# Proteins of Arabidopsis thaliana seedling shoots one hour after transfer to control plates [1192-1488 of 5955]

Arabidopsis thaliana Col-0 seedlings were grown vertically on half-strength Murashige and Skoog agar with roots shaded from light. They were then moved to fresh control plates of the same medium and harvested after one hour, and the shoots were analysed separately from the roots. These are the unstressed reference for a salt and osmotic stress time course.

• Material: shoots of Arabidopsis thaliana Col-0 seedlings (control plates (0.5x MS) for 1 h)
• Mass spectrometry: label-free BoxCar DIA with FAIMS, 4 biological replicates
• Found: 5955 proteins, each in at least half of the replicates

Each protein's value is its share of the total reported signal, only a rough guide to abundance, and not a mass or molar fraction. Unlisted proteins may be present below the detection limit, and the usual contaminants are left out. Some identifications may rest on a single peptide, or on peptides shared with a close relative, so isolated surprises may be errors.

| Rank | Gene | Description | Amount (ppm) | Seen in |
| --- | --- | --- | --- | --- |
| 1192 | PYG7 | Tetratricopeptide repeat domain-containing protein PYG7, chloroplastic | 100 | 4/4 |
| 1193 | CCOAOMT1 | Caffeoyl-CoA O-methyltransferase 1 | 100 | 4/4 |
| 1194 | AT3G11500 | Small nuclear ribonucleoprotein family protein | 100 | 4/4 |
| 1195 | At4g27680 | P-loop containing nucleoside triphosphate hydrolases superfamily protein | 100 | 4/4 |
| 1196 | GSA1 | Glutamate-1-semialdehyde 2,1-aminomutase 1, chloroplastic | 100 | 4/4 |
| 1197 | At1g63290 | Aldolase-type TIM barrel family protein | 100 | 4/4 |
| 1198 | IDH6 | Isocitrate dehydrogenase [NAD] catalytic subunit 6, mitochondrial | 100 | 4/4 |
| 1199 | PPD5 | PsbP domain-containing protein 5, chloroplastic | 100 | 4/4 |
| 1200 | CYP20-1 | Peptidyl-prolyl cis-trans isomerase CYP20-1 | 100 | 4/4 |
| 1201 | CYP38 | Peptidyl-prolyl cis-trans isomerase CYP38, chloroplastic | 100 | 4/4 |
| 1202 | PRFB1 | Peptide chain release factor PrfB1, chloroplastic | 100 | 4/4 |
| 1203 | PRXIIB | Peroxiredoxin-2B | 100 | 4/4 |
| 1204 | AT4G16450.1 | NADH-ubiquinone oxidoreductase | 100 | 4/4 |
| 1205 | PNP1 | Polyribonucleotide nucleotidyltransferase 1, chloroplastic | 100 | 4/4 |
| 1206 | TPS6 | Alpha,alpha-trehalose-phosphate synthase [UDP-forming] 6 | 100 | 4/4 |
| 1207 | HEMC | Porphobilinogen deaminase, chloroplastic | 100 | 4/4 |
| 1208 | PBC1 | Proteasome subunit beta type-3-A | 100 | 4/4 |
| 1209 | BGLU44 | Beta-glucosidase 44 | 100 | 4/4 |
| 1210 | EMB2761 | Threonine--tRNA ligase, chloroplastic/mitochondrial 2 | 100 | 4/4 |
| 1211 | AAE7 | Acetate/butyrate--CoA ligase AAE7, peroxisomal | 100 | 4/4 |
| 1212 | PAT | Bifunctional aspartate aminotransferase and glutamate/aspartate-prephenate aminotransferase | 100 | 4/4 |
| 1213 | At1g64710 | Alcohol dehydrogenase-like 4 | 100 | 4/4 |
| 1214 | PHS2 | Alpha-glucan phosphorylase 2, cytosolic | 100 | 4/4 |
| 1215 | IVD | Isovaleryl-CoA dehydrogenase, mitochondrial | 100 | 4/4 |
| 1216 | SWEETIE | Protein SWEETIE | 100 | 4/4 |
| 1217 | DHDPS1 | 4-hydroxy-tetrahydrodipicolinate synthase 1, chloroplastic | 100 | 4/4 |
| 1218 | HISN1A | ATP phosphoribosyltransferase 1, chloroplastic | 100 | 4/4 |
| 1219 | At5g65840 | Thioredoxin superfamily protein | 99 | 4/4 |
| 1220 | RPL18AC | Large ribosomal subunit protein eL20x | 99 | 4/4 |
| 1221 | RACK1C | Small ribosomal subunit protein RACK1x | 99 | 4/4 |
| 1222 | ALDH2C4 | Aldehyde dehydrogenase family 2 member C4 | 99 | 4/4 |
| 1223 | LPD2 | Dihydrolipoyl dehydrogenase 2, mitochondrial | 99 | 4/4 |
| 1224 | At5g24490 | 30S ribosomal protein | 99 | 4/4 |
| 1225 | PAE1 | Proteasome subunit alpha type-5-A | 99 | 4/4 |
| 1226 | GSTU17 | Glutathione S-transferase U17 | 99 | 4/4 |
| 1227 | At1g78140 | Uncharacterized methyltransferase At1g78140, chloroplastic | 98 | 4/4 |
| 1228 | JAL22 | Jacalin-related lectin 22 | 98 | 4/4 |
| 1229 | AER | NADPH-dependent oxidoreductase 2-alkenal reductase | 98 | 4/4 |
| 1230 | AT2G47640 | Small nuclear ribonucleoprotein family protein | 98 | 4/4 |
| 1231 | TWN2 | Valine--tRNA ligase, mitochondrial 1 | 98 | 4/4 |
| 1232 | ERD7 | Protein EARLY-RESPONSIVE TO DEHYDRATION 7, chloroplastic | 98 | 4/4 |
| 1233 | CSY2 | Citrate synthase 2, peroxisomal | 98 | 4/4 |
| 1234 | STR15 | Rhodanese-like domain-containing protein 15, chloroplastic | 98 | 4/4 |
| 1235 | AT1G29850 | double-stranded DNA-binding family protein | 98 | 4/4 |
| 1236 | TIF3A1 | Eukaryotic translation initiation factor 3 subunit A | 98 | 4/4 |
| 1237 | NAPRT1 | Nicotinate phosphoribosyltransferase 1 | 98 | 4/4 |
| 1238 | COR47 | Dehydrin COR47 | 97 | 4/4 |
| 1239 | PER69 | Peroxidase 69 | 97 | 4/4 |
| 1240 | SNX1 | Sorting nexin 1 | 97 | 4/4 |
| 1241 | GLN1-2 | Glutamine synthetase cytosolic isozyme 1-2 | 97 | 4/4 |
| 1242 | At3g26450 | Polyketide cyclase/dehydrase and lipid transport superfamily protein | 97 | 4/4 |
| 1243 | At1g54500 | Rubredoxin-like superfamily protein | 97 | 4/4 |
| 1244 | Y14 | RNA-binding protein Y14 | 97 | 4/4 |
| 1245 | PRXIIF | Peroxiredoxin-2F, mitochondrial | 97 | 4/4 |
| 1246 | At4g31530 | NAD(P)-binding Rossmann-fold superfamily protein | 97 | 4/4 |
| 1247 | IRX15 | Protein IRREGULAR XYLEM 15 | 97 | 3/4 |
| 1248 | RPL24A | Large ribosomal subunit protein eL24z | 97 | 4/4 |
| 1249 | FTSZ2-1 | Cell division protein FtsZ homolog 2-1, chloroplastic | 97 | 4/4 |
| 1250 | At3g05230 | Signal peptidase complex subunit 3A | 96 | 4/4 |
| 1251 | AT5G65400.1 | alpha/beta-Hydrolases superfamily protein | 96 | 4/4 |
| 1252 | CYP83A1 | Cytochrome P450 83A1 | 96 | 4/4 |
| 1253 | CSN3 | COP9 signalosome complex subunit 3 | 96 | 4/4 |
| 1254 | PFK7 | ATP-dependent 6-phosphofructokinase 7 | 96 | 4/4 |
| 1255 | TIC20-II | Protein TIC 20-II, chloroplastic | 96 | 4/4 |
| 1256 | KEA3 | K(+) efflux antiporter 3, chloroplastic | 96 | 4/4 |
| 1257 | At1g03680 | Thioredoxin M1, chloroplastic | 96 | 4/4 |
| 1258 | AT5G14260 | Rubisco methyltransferase family protein | 95 | 4/4 |
| 1259 | AT5G36230 | ARM repeat superfamily protein | 95 | 4/4 |
| 1260 | RICE1 | Protein RISC-INTERACTING CLEARING 3'-5' EXORIBONUCLEASE 1 | 95 | 4/4 |
| 1261 | CYP18-3 | Peptidyl-prolyl cis-trans isomerase CYP18-3 | 95 | 4/4 |
| 1262 | PCS1 | Glutathione gamma-glutamylcysteinyltransferase 1 | 95 | 4/4 |
| 1263 | PAP5 | Probable plastid-lipid-associated protein 5, chloroplastic | 95 | 4/4 |
| 1264 | At2g39080 | NAD(P)-binding Rossmann-fold superfamily protein | 95 | 4/4 |
| 1265 | At1g08880/At1g54690 | Probable histone H2AXa | 95 | 3/4 |
| 1266 | RPS3C | Small ribosomal subunit protein uS3x | 95 | 4/4 |
| 1267 | WHY1 | Single-stranded DNA-binding protein WHY1, chloroplastic | 95 | 4/4 |
| 1268 | TOC75-3 | Protein TOC75-3, chloroplastic | 95 | 4/4 |
| 1269 | OHP2 | Light-harvesting complex-like protein OHP2, chloroplastic | 95 | 4/4 |
| 1270 | At5g59670 | Receptor-like protein kinase At5g59670 | 95 | 4/4 |
| 1271 | AT4G38350.1 | Patched family protein | 95 | 4/4 |
| 1272 | AOC2 | Allene oxide cyclase 2, chloroplastic | 95 | 4/4 |
| 1273 | PDIL2-1 | Protein disulfide-isomerase like 2-1 | 95 | 4/4 |
| 1274 | At2g28430 | zinc finger%2C C3HC4 type family protein | 95 | 3/4 |
| 1275 | GH3.15 | Indole-3-acetic acid-amido synthetase GH3.15 | 95 | 4/4 |
| 1276 | At1g30230 | Elongation factor 1-delta 1 | 95 | 4/4 |
| 1277 | FTSH12 | ATP-dependent zinc metalloprotease FTSH 12, chloroplastic | 94 | 4/4 |
| 1278 | At5g52190 | Sugar isomerase (SIS) family protein | 94 | 4/4 |
| 1279 | LSM4 | Sm-like protein LSM4 | 94 | 4/4 |
| 1280 | MORF9 | Multiple organellar RNA editing factor 9, chloroplastic | 94 | 4/4 |
| 1281 | PAD2 | Proteasome subunit alpha type-7-B | 94 | 4/4 |
| 1282 | PHOT1 | Phototropin-1 | 94 | 4/4 |
| 1283 | PHB3 | Prohibitin-3, mitochondrial | 94 | 4/4 |
| 1284 | BTF3 | Basic transcription factor 3 | 94 | 4/4 |
| 1285 | CCT4 | T-complex protein 1 subunit delta | 94 | 4/4 |
| 1286 | NTF2 | Nuclear transport factor 2 | 94 | 4/4 |
| 1287 | AHASS1 | Acetolactate synthase small subunit 1, chloroplastic | 94 | 4/4 |
| 1288 | CLPT2 | ATP-dependent Clp protease ATP-binding subunit CLPT2, chloroplastic | 94 | 4/4 |
| 1289 | AT4G16060.1 | hypothetical protein | 93 | 4/4 |
| 1290 | AT5G26260.1 | TRAF-like family protein | 93 | 4/4 |
| 1291 | U2AF65A | Splicing factor U2af large subunit A | 93 | 4/4 |
| 1292 | PPD3 | PsbP domain-containing protein 3, chloroplastic | 93 | 4/4 |
| 1293 | At4g14100 | Uncharacterized protein At4g14100 | 93 | 4/4 |
| 1294 | KIN14A | Kinesin-like protein KIN-14A | 93 | 4/4 |
| 1295 | SRK2D | Serine/threonine-protein kinase SRK2D | 93 | 4/4 |
| 1296 | MFP2 | Peroxisomal fatty acid beta-oxidation multifunctional protein MFP2 | 93 | 4/4 |
| 1297 | NFS2 | Cysteine desulfurase 1, chloroplastic | 93 | 4/4 |
| 1298 | PDIL1-2 | Protein disulfide isomerase-like 1-2 | 93 | 4/4 |
| 1299 | CESA1 | Cellulose synthase A catalytic subunit 1 [UDP-forming] | 93 | 4/4 |
| 1300 | HSP70-9 | Heat shock 70 kDa protein 9, mitochondrial | 92 | 4/4 |
| 1301 | PBE1 | Proteasome subunit beta type-5-A | 92 | 4/4 |
| 1302 | FZL | Probable transmembrane GTPase FZO-like, chloroplastic | 92 | 4/4 |
| 1303 | CAR10 | Protein C2-DOMAIN ABA-RELATED 10 | 92 | 4/4 |
| 1304 | HGO | Homogentisate 1,2-dioxygenase | 92 | 4/4 |
| 1305 | At4g38690 | PLC-like phosphodiesterases superfamily protein | 92 | 4/4 |
| 1306 | At3g05280 | Integral membrane Yip1 family protein | 92 | 4/4 |
| 1307 | RABF2B | Ras-related protein RABF2b | 92 | 4/4 |
| 1308 | PPH1 | Protein phosphatase 2C 57 | 92 | 4/4 |
| 1309 | CPP1 | Protein CHAPERONE-LIKE PROTEIN OF POR1, chloroplastic | 92 | 4/4 |
| 1310 | OVA1 | Methionine--tRNA ligase, chloroplastic/mitochondrial | 92 | 4/4 |
| 1311 | At5g66590 | CAP (Cysteine-rich secretory proteins%2C Antigen 5%2C and Pathogenesis-related 1 protein) superfamily protein | 92 | 4/4 |
| 1312 | RPS17A | Small ribosomal subunit protein eS17z | 92 | 4/4 |
| 1313 | At3g15090 | GroES-like zinc-binding alcohol dehydrogenase family protein | 91 | 4/4 |
| 1314 | ADT2 | Arogenate dehydratase/prephenate dehydratase 2, chloroplastic | 91 | 4/4 |
| 1315 | ECA4 | Calcium-transporting ATPase 4, endoplasmic reticulum-type | 91 | 4/4 |
| 1316 | AT5G40450 | A-kinase anchor-like protein | 91 | 4/4 |
| 1317 | AT3G15690.2 | Single hybrid motif superfamily protein | 91 | 4/4 |
| 1318 | At3g57050 | Cystathionine beta-lyase, chloroplastic | 91 | 4/4 |
| 1319 | psbH | Photosystem II reaction center protein H | 91 | 4/4 |
| 1320 | RTNLB1 | Reticulon-like protein B1 | 91 | 4/4 |
| 1321 | TPT | Triose phosphate/phosphate translocator TPT, chloroplastic | 91 | 4/4 |
| 1322 | ARA1 | L-arabinokinase | 90 | 4/4 |
| 1323 | HP30-2 | Chloroplastic import inner membrane translocase subunit HP30-2 | 90 | 4/4 |
| 1324 | DRP3A | Dynamin-related protein 3A | 90 | 4/4 |
| 1325 | QCR7-2 | Cytochrome b-c1 complex subunit 7-2, mitochondrial | 90 | 4/4 |
| 1326 | AT4G21445.1 | receptor-interacting protein | 90 | 4/4 |
| 1327 | PSP | Phosphoserine phosphatase, chloroplastic | 90 | 4/4 |
| 1328 | RPL10AA | Large ribosomal subunit protein uL1z | 90 | 4/4 |
| 1329 | PAF2 | Proteasome subunit alpha type-1-B | 90 | 4/4 |
| 1330 | SSL4 | Protein STRICTOSIDINE SYNTHASE-LIKE 4 | 90 | 4/4 |
| 1331 | VHA-a2 | V-type proton ATPase subunit a2 | 90 | 4/4 |
| 1332 | At4g27585 | SPFH/Band 7/PHB domain-containing membrane-associated protein family | 89 | 4/4 |
| 1333 | At5g42100 | Glucan endo-1,3-beta-glucosidase 10 | 89 | 4/4 |
| 1334 | At3g07010 | Probable pectate lyase 8 | 89 | 4/4 |
| 1335 | At1g14910 | Putative clathrin assembly protein At1g14910 | 89 | 4/4 |
| 1336 | WHY3 | Single-stranded DNA-binding protein WHY3, chloroplastic | 89 | 4/4 |
| 1337 | CAO | Signal recognition particle 43 kDa protein, chloroplastic | 89 | 4/4 |
| 1338 | At1g62020 | Coatomer subunit alpha-1 | 89 | 4/4 |
| 1339 | PSRP5 | Large ribosomal subunit protein cL37 | 89 | 4/4 |
| 1340 | At3g48140 | B12D protein | 89 | 4/4 |
| 1341 | At4g19720 | Glycosyl hydrolase family protein with chitinase insertion domain-containing protein | 89 | 4/4 |
| 1342 | NCL | Sodium/calcium exchanger NCL | 89 | 4/4 |
| 1343 | MVD1 | Diphosphomevalonate decarboxylase MVD1, peroxisomal | 89 | 4/4 |
| 1344 | ZDS1 | Zeta-carotene desaturase, chloroplastic/chromoplastic | 89 | 4/4 |
| 1345 | At4g15630 | CASP-like protein 1E1 | 88 | 4/4 |
| 1346 | UBP1B | Oligouridylate-binding protein 1B | 88 | 4/4 |
| 1347 | LYSA1 | Diaminopimelate decarboxylase 1, chloroplastic | 88 | 4/4 |
| 1348 | GEBPL | GLABROUS1 enhancer-binding protein-like | 88 | 4/4 |
| 1349 | RGP2 | UDP-arabinopyranose mutase 2 | 88 | 4/4 |
| 1350 | IPP1 | Isopentenyl-diphosphate Delta-isomerase I, chloroplastic | 88 | 4/4 |
| 1351 | At3g08943 | ARM repeat superfamily protein | 88 | 4/4 |
| 1352 | FKBP13 | Peptidyl-prolyl cis-trans isomerase FKBP13, chloroplastic | 88 | 4/4 |
| 1353 | COG0212 | 5-formyltetrahydrofolate cyclo-ligase-like protein COG0212 | 88 | 4/4 |
| 1354 | AT2G35830 | ureidoglycolate hydrolase | 88 | 4/4 |
| 1355 | CARK1 | Receptor-like cytoplasmic kinase 1 | 88 | 4/4 |
| 1356 | RTNLB3 | Reticulon-like protein B3 | 88 | 4/4 |
| 1357 | CLPP2 | ATP-dependent Clp protease proteolytic subunit 2, mitochondrial | 88 | 4/4 |
| 1358 | GGPPS1 | Heterodimeric geranylgeranyl pyrophosphate synthase large subunit 1, chloroplastic | 88 | 4/4 |
| 1359 | RABA1B | Ras-related protein RABA1b | 88 | 4/4 |
| 1360 | At1g67280 | Probable lactoylglutathione lyase, chloroplastic | 87 | 4/4 |
| 1361 | At3g15900 | homoserine O-acetyltransferase | 87 | 4/4 |
| 1362 | TRM112A | Multifunctional methyltransferase subunit TRM112 homolog A | 87 | 4/4 |
| 1363 | HCF173 | Protein HIGH CHLOROPHYLL FLUORESCENCE PHENOTYPE 173, chloroplastic | 87 | 4/4 |
| 1364 | At1g28150 | UPF0426 protein At1g28150, chloroplastic | 87 | 4/4 |
| 1365 | USP | UDP-sugar pyrophosphorylase | 87 | 4/4 |
| 1366 | HS1 | Stress-response A/B barrel domain-containing protein HS1 | 87 | 4/4 |
| 1367 | At5g47840 | Adenylate kinase 2, chloroplastic | 87 | 4/4 |
| 1368 | AT3G53560 | Tetratricopeptide repeat (TPR)-like superfamily protein | 87 | 4/4 |
| 1369 | At1g04040 | HAD superfamily%2C subfamily IIIB acid phosphatase | 87 | 4/4 |
| 1370 | FAD7 | sn-2 acyl-lipid omega-3 desaturase (ferredoxin), chloroplastic | 87 | 4/4 |
| 1371 | PAB4 | Polyadenylate-binding protein 4 | 87 | 4/4 |
| 1372 | RPT2B/RPT2A | 26S proteasome regulatory subunit 4 homolog B | 87 | 4/4 |
| 1373 | EIF4A3 | Eukaryotic initiation factor 4A-III homolog | 86 | 4/4 |
| 1374 | BGLU21 | Beta-glucosidase 21 | 86 | 4/4 |
| 1375 | AT3G18860 | transducin family protein / WD-40 repeat family protein | 86 | 4/4 |
| 1376 | AOC1 | Allene oxide cyclase 1, chloroplastic | 86 | 4/4 |
| 1377 | SPDSYN2 | Spermidine synthase 2 | 86 | 4/4 |
| 1378 | At5g45950 | GDSL esterase/lipase At5g45950 | 86 | 4/4 |
| 1379 | ERF1-3 | Eukaryotic peptide chain release factor subunit 1-3 | 86 | 4/4 |
| 1380 | At2g42975 | myosin-G heavy chain-like protein | 86 | 4/4 |
| 1381 | AT1G21350 | Thioredoxin superfamily protein | 86 | 4/4 |
| 1382 | RPL32B | Large ribosomal subunit protein eL32y | 86 | 4/4 |
| 1383 | At3g02760 | Histidine--tRNA ligase, cytoplasmic | 86 | 4/4 |
| 1384 | AT5G41970.1 | Metal-dependent protein hydrolase | 86 | 4/4 |
| 1385 | CLMP1 | Protein CLMP1 | 86 | 4/4 |
| 1386 | GYRBM | DNA gyrase subunit B, mitochondrial | 86 | 4/4 |
| 1387 | AT1G51805.1 | Leucine-rich repeat protein kinase family protein | 86 | 4/4 |
| 1388 | At3g47520 | Malate dehydrogenase, chloroplastic | 86 | 4/4 |
| 1389 | PNSB4 | Photosynthetic NDH subunit of subcomplex B 4, chloroplastic | 86 | 4/4 |
| 1390 | At5g13850 | Nascent polypeptide-associated complex subunit alpha-like protein 3 | 86 | 4/4 |
| 1391 | SBE2.1 | 1,4-alpha-glucan-branching enzyme 2-1, chloroplastic/amyloplastic | 86 | 4/4 |
| 1392 | PDS5A | Sister chromatid cohesion protein PDS5 homolog A | 85 | 4/4 |
| 1393 | UGD4 | UDP-glucose 6-dehydrogenase 4 | 85 | 4/4 |
| 1394 | CSN2 | COP9 signalosome complex subunit 2 | 85 | 4/4 |
| 1395 | PHOS32 | Universal stress protein PHOS32 | 85 | 4/4 |
| 1396 | RPS31 | Small ribosomal subunit protein bTHXc | 85 | 4/4 |
| 1397 | At3g59020 | Importin beta-like SAD2 homolog | 85 | 4/4 |
| 1398 | At5g59870 | Probable histone H2A.7 | 85 | 4/4 |
| 1399 | GSTU27 | Glutathione S-transferase U27 | 85 | 4/4 |
| 1400 | SMT2 | 24-methylenesterol C-methyltransferase 2 | 85 | 4/4 |
| 1401 | FAD6 | Omega-6 fatty acid desaturase, chloroplastic | 85 | 4/4 |
| 1402 | ndhO | NAD(P)H-quinone oxidoreductase subunit O, chloroplastic | 85 | 4/4 |
| 1403 | SDH5 | Succinate dehydrogenase subunit 5, mitochondrial | 85 | 4/4 |
| 1404 | KPNB1 | Importin subunit beta-1 | 85 | 4/4 |
| 1405 | DRP1C | Phragmoplastin DRP1C | 85 | 4/4 |
| 1406 | ALB3 | Inner membrane protein ALBINO3, chloroplastic | 85 | 4/4 |
| 1407 | AT4G28025 | Uncharacterized protein At4g28025 | 85 | 4/4 |
| 1408 | At1g07750 | RmlC-like cupins superfamily protein | 85 | 4/4 |
| 1409 | UGT71B7 | UDP-glycosyltransferase 71B7 | 85 | 4/4 |
| 1410 | LACS6 | Long chain acyl-CoA synthetase 6, peroxisomal | 85 | 4/4 |
| 1411 | AVPL1 | Pyrophosphate-energized membrane proton pump 2 | 85 | 4/4 |
| 1412 | AT4G18810 | NAD(P)-binding Rossmann-fold superfamily protein | 84 | 4/4 |
| 1413 | SPMS | Spermine synthase | 84 | 4/4 |
| 1414 | At4g22490 | Bifunctional inhibitor/lipid-transfer protein/seed storage 2S albumin superfamily protein | 84 | 4/4 |
| 1415 | FDC2 | Ferredoxin C 2, chloroplastic | 84 | 4/4 |
| 1416 | At5g61310 | Probable cytochrome c oxidase subunit 5C-3 | 84 | 4/4 |
| 1417 | RPL18B | Large ribosomal subunit protein eL18y | 84 | 4/4 |
| 1418 | At5g15610 | Proteasome component (PCI) domain protein | 84 | 4/4 |
| 1419 | HSP70-17 | Heat shock 70 kDa protein 17 | 84 | 4/4 |
| 1420 | PNSB2 | Photosynthetic NDH subunit of subcomplex B 2, chloroplastic | 84 | 4/4 |
| 1421 | At5g38940 | Germin-like protein subfamily 1 member 11 | 84 | 4/4 |
| 1422 | HINT1 | Adenylylsulfatase HINT1 | 84 | 4/4 |
| 1423 | AT2G04690 | Pyridoxamine 5'-phosphate oxidase family protein | 84 | 4/4 |
| 1424 | RD21A | Cysteine proteinase RD21A | 84 | 4/4 |
| 1425 | QCR9 | Cytochrome b-c1 complex subunit 9, mitochondrial | 84 | 4/4 |
| 1426 | RABB1C | Ras-related protein RABB1c | 83 | 4/4 |
| 1427 | UGT78D1 | Flavonol-3-O-rhamnosyltransferase | 83 | 4/4 |
| 1428 | At3g02200 | Proteasome component (PCI) domain protein | 83 | 4/4 |
| 1429 | ABC1K8 | Protein ACTIVITY OF BC1 COMPLEX KINASE 8, chloroplastic | 83 | 4/4 |
| 1430 | EBP1 | ERBB-3 BINDING PROTEIN 1 | 83 | 4/4 |
| 1431 | HVA22A | HVA22-like protein a | 83 | 4/4 |
| 1432 | RPL10AB | Large ribosomal subunit protein uL1y | 83 | 4/4 |
| 1433 | GGAT2 | Glutamate--glyoxylate aminotransferase 2 | 83 | 4/4 |
| 1434 | SYNO | Asparagine--tRNA ligase, chloroplastic/mitochondrial | 83 | 4/4 |
| 1435 | EIF2A | Eukaryotic translation initiation factor 2 subunit alpha | 83 | 4/4 |
| 1436 | PHT4;4 | Ascorbate transporter, chloroplastic | 83 | 4/4 |
| 1437 | At5g64030 | Probable methyltransferase PMT26 | 83 | 4/4 |
| 1438 | APP1 | Aminopeptidase P1 | 83 | 4/4 |
| 1439 | RPN2B | 26S proteasome non-ATPase regulatory subunit 1 homolog B | 83 | 4/4 |
| 1440 | OPR1 | 12-oxophytodienoate reductase 1 | 83 | 4/4 |
| 1441 | CER2 | Protein ECERIFERUM 2 | 83 | 4/4 |
| 1442 | AT2G34040 | Apoptosis inhibitory protein 5 (API5) | 83 | 4/4 |
| 1443 | TIF3C1 | Eukaryotic translation initiation factor 3 subunit C | 83 | 4/4 |
| 1444 | RIBA3 | Monofunctional riboflavin biosynthesis protein RIBA 3, chloroplastic | 83 | 4/4 |
| 1445 | AT3G56130 | biotin/lipoyl attachment domain-containing protein | 82 | 4/4 |
| 1446 | ycf4 | Photosystem I assembly protein Ycf4 | 82 | 4/4 |
| 1447 | ALIS3 | ALA-interacting subunit 3 | 82 | 4/4 |
| 1448 | LHCB4.3 | Chlorophyll a-b binding protein CP29.3, chloroplastic | 82 | 4/4 |
| 1449 | SEC13A | Protein transport protein SEC13 homolog A | 82 | 4/4 |
| 1450 | TIF3F1 | Eukaryotic translation initiation factor 3 subunit F | 82 | 4/4 |
| 1451 | GDPDL3 | Glycerophosphodiester phosphodiesterase GDPDL3 | 82 | 4/4 |
| 1452 | SCPL25 | Serine carboxypeptidase-like 25 | 82 | 4/4 |
| 1453 | JMJ30 | Lysine-specific demethylase JMJ30 | 82 | 4/4 |
| 1454 | At3g29185 | glutamate NMDA receptor subunit epsilon-1%2C putative (DUF3598) | 82 | 4/4 |
| 1455 | PRF2 | Profilin-2 | 82 | 4/4 |
| 1456 | SECA1 | Protein translocase subunit SECA1, chloroplastic | 82 | 4/4 |
| 1457 | AT2G35040 | AICARFT/IMPCHase bienzyme family protein | 82 | 4/4 |
| 1458 | AT4G36530 | alpha/beta-Hydrolases superfamily protein | 82 | 4/4 |
| 1459 | SSU2 | 3-isopropylmalate dehydratase small subunit 2 | 82 | 4/4 |
| 1460 | AGO4 | Protein argonaute 4 | 81 | 4/4 |
| 1461 | At1g22430 | Alcohol dehydrogenase-like 1 | 81 | 4/4 |
| 1462 | OST1A | Dolichyl-diphosphooligosaccharide--protein glycosyltransferase subunit 1A | 81 | 4/4 |
| 1463 | IPMS2 | 2-isopropylmalate synthase 2, chloroplastic | 81 | 4/4 |
| 1464 | SPDSYN1 | Spermidine synthase 1 | 81 | 4/4 |
| 1465 | CSN5A | COP9 signalosome complex subunit 5a | 81 | 4/4 |
| 1466 | UGT88A1 | UDP-glycosyltransferase 88A1 | 81 | 4/4 |
| 1467 | AT5G63680 | Pyruvate kinase family protein | 81 | 4/4 |
| 1468 | At2g31390 | Probable fructokinase-1 | 81 | 4/4 |
| 1469 | RPL14A | Large ribosomal subunit protein eL14z | 81 | 4/4 |
| 1470 | At4g31140 | Glucan endo-1,3-beta-glucosidase 5 | 81 | 4/4 |
| 1471 | IGMT4 | Indole glucosinolate O-methyltransferase 4 | 81 | 4/4 |
| 1472 | UGD2 | UDP-glucose 6-dehydrogenase 2 | 81 | 4/4 |
| 1473 | PTP1 | Protein-tyrosine-phosphatase PTP1 | 81 | 4/4 |
| 1474 | At5g12950 | proline-tRNA ligase (DUF1680) | 81 | 4/4 |
| 1475 | LIP2 | Receptor-like kinase LIP2 | 81 | 4/4 |
| 1476 | At3g58140 | Phenylalanine--tRNA ligase, chloroplastic/mitochondrial | 81 | 4/4 |
| 1477 | At3g55430 | O-Glycosyl hydrolases family 17 protein | 80 | 4/4 |
| 1478 | STR11 | Rhodanese-like domain-containing protein 11, chloroplastic | 80 | 4/4 |
| 1479 | CCT8 | T-complex protein 1 subunit theta | 80 | 4/4 |
| 1480 | UBA1 | Ubiquitin-activating enzyme E1 1 | 80 | 4/4 |
| 1481 | TIC22 | Protein TIC 22, chloroplastic | 80 | 4/4 |
| 1482 | EIF(ISO)4G1 | Eukaryotic translation initiation factor isoform 4G-1 | 80 | 4/4 |
| 1483 | At3g47070 | thylakoid soluble phosphoprotein | 80 | 4/4 |
| 1484 | GGH2 | Gamma-glutamyl hydrolase 2 | 80 | 4/4 |
| 1485 | At1g14650 | Probable splicing factor 3A subunit 1 | 80 | 4/4 |
| 1486 | YchF1 | Obg-like ATPase 1 | 80 | 4/4 |
| 1487 | At2g33255 | Haloacid dehalogenase-like hydrolase domain-containing protein At2g33255 | 80 | 4/4 |
| 1488 | At2g01190 | Octicosapeptide/Phox/Bem1p family protein | 80 | 4/4 |